Neutral cholesterol ester hydrolase 1 (Nceh1) in Mesocricetus auratus

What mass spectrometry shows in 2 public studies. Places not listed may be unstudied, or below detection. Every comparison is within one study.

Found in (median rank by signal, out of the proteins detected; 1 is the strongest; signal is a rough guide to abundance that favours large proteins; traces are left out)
* BHK-21 cells | rank 990 of 7000 (1 study)
* inferior colliculus | rank 850 of 5000 (1 study)

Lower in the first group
* 4 °C cold exposure vs 37 °C — hamster BHK-21 fibroblast cells — 1.4-fold (n=4)